**Membrane phospholipids of parental human MiaPaCa2 pancreatic cancer cells (negative-ion lipidomics)**

MiaPaCa2 human pancreatic ductal adenocarcinoma cells were grown in high-glucose DMEM with fetal calf serum and left untreated as the parental control for a chemotherapy-tolerant subline. Lipids were extracted with methyl tert-butyl ether and analysed by reversed-phase LC-MS in negative-ion mode. This mode covers the glycerophospholipids that make up most cell membranes: phosphatidylcholine (PC), phosphatidylethanolamine (PE), phosphatidylserine (PS) and minor classes. Species labelled O- are ether-linked lipids, such as plasmalogens.

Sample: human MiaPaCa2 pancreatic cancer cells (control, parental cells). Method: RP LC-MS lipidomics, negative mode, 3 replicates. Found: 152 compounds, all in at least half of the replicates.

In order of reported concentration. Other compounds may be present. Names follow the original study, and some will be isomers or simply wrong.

metabolite	found in
PC 16:0_18:2	3/3
PC 16:0_18:1	3/3
PC 18:1_18:1	3/3
PC 18:1_18:2	3/3
PC 16:0_16:1	3/3
PE 18:1_18:1	3/3
PC O-18:1_16:0	3/3
PE 18:1_18:2	3/3
PE 18:0_18:2	3/3
PE 18:0_18:1	3/3
PC 18:0_18:1	3/3
PS 18:0_18:1	3/3
PS 18:0_18:2	3/3
PC 14:0_16:0	3/3
PC O-16:0_18:2	3/3
PC 16:0_16:0	3/3
PE 16:0_18:1	3/3
PC O-18:1_18:1	3/3
PC O-16:0_16:0	3/3
PS 16:0_18:1	3/3
PE O-18:0_18:2	3/3
PC 18:1_20:1	3/3
PE O-16:1_18:1	3/3
PC 18:1_20:2	3/3
PC O-16:0_16:1	3/3
PE 16:1_18:1	3/3
PE O-16:0_18:1	3/3
PC O-16:0_14:0	3/3
PE O-18:0_18:1	3/3
PE O-18:1_18:1	3/3
PE O-18:2_18:1	3/3
PC 14:0_18:2	3/3
PC 16:1_18:2	3/3
PC 18:2_18:2	3/3
PE O-16:0_20:4	3/3
PC O-18:0_18:1	3/3
PE O-16:1_20:4	3/3
PE O-16:1_18:2	3/3
PC O-16:1_18:2	3/3
PC O-18:1_18:2	3/3
PC 18:2_20:2	3/3
PC O-16:1_18:1	3/3
PE O-18:2_20:4	3/3
PE O-16:0_18:2	3/3
PE 18:1_20:1	3/3
PC 16:0_18:0	3/3
PE 18:0_20:4	3/3
PC 17:1_18:1	3/3
PE O-16:1_22:4	3/3
PC O-16:0_20:4	3/3
PE O-18:1_20:4	3/3
PC 14:0_16:1	3/3
PE O-18:0_20:4	3/3
PC 17:0_18:1	3/3
PC O-18:0_16:0	3/3
PS 18:1_18:2	3/3
PE 18:1_20:2	3/3
PC O-16:0_22:4	3/3
PS 18:1_22:1	3/3
PS 18:1_20:1	3/3
PE O-16:0_22:4	3/3
PC O-18:2_18:1	3/3
PC O-16:1_16:0	3/3
PA 16:1_18:1	2/3
PS 18:1_24:1	3/3
PE O-18:1_18:2	3/3
PS 34:2	3/3
PE 16:0_16:1	3/3
PG 16:0_18:1	3/3
PC 14:0_14:0	3/3
PE 18:0_20:3	3/3
PC 16:0_20:4	3/3
PC O-16:1_14:0	3/3
PC O-16:0_22:3	3/3
PE O-18:2_20:1	3/3
PE O-16:1_20:3	3/3
PE O-16:1_22:3	3/3
PE 18:2_18:2	3/3
PC 18:1_20:4	3/3
PE 18:1_20:4	3/3
PC O-16:0_22:1	3/3
PE 17:0_18:1	3/3
PC 18:1_19:1	3/3
PS 18:0_20:4	3/3
PC 40:3	3/3
PC 18:1_22:1	3/3
PE O-18:0_20:1	3/3
PE 18:1_22:1	3/3
PC 18:1_22:3	3/3
PC O-18:1_20:4	3/3
PE O-16:1_16:1	3/3
PC O-16:0_22:2	3/3
PS 18:0_22:4	3/3
PC 18:0_20:4	3/3
PE 16:1_18:2	3/3
PG 18:0_18:1	3/3
PC 16:0_22:1	3/3
PE O-18:2_22:4	3/3
PE O-18:0_22:5	3/3
PE O-16:0_16:1	3/3
PE 18:1_20:3	2/3
PE O-18:1_22:3	3/3
PE O-18:1_22:4	3/3
PE 18:1_19:1	3/3
PE 18:1_24:1	3/3
PC 42:2	3/3
PE O-16:1_22:6	3/3
PC 18:0_22:4	3/3
PE 18:0_20:1	3/3
PS 18:0_22:5	3/3
PE O-18:1_20:1	3/3
PC O-18:0_20:4	3/3
PE 22:1_18:2	3/3
PE 24:1_18:2	3/3
PE O-18:0_22:4	3/3
PC O-16:1_20:4	3/3
PC O-16:0_24:4	3/3
PE O-18:2_22:1	3/3
PE 24:0_18:1	3/3
PE 16:0_20:4	3/3
PE O-16:1_22:5	3/3
PC 18:1_22:4	3/3
PE O-18:2_22:6	3/3
PE 18:0_22:4	3/3
PE O-16:0_16:0	3/3
PS 18:0_22:6	3/3
PC 18:2_20:4	3/3
PE 18:1_22:4	3/3
PE O-18:1_22:6	3/3
PC O-18:1_22:4	3/3
PE 18:1_22:0	3/3
PE 24:0_18:2	3/3
PE 18:1_26:1	3/3
PE O-18:1_16:0	3/3
PC O-18:2_20:4	3/3
PC 40:6	3/3
PC 18:0_22:5	3/3
PE O-18:1_24:4	3/3
PC O-16:0_24:5	3/3
PC 18:1_22:6	3/3
PC O-18:1_22:5	3/3
PC O-16:0_22:6	3/3
PE O-18:2_22:5	3/3
PE O-17:1_20:4	3/3
PC 16:0_22:6	3/3
PE O-18:1_24:5	3/3
PE 18:1_22:5	3/3
PE 18:2_20:4	3/3
PE 18:0_22:3	3/3
PE 18:0_24:5	3/3
PE O-18:2_24:5	3/3
PE O-17:1_22:4	3/3

Phosphatidylcholines with palmitate, oleate and linoleate chains dominate, as expected for the main bulk membrane lipid of cultured cells. Phosphatidylethanolamines and phosphatidylserines with 18:0 or 18:1 chains come next. Ether-linked PC and PE species are also prominent.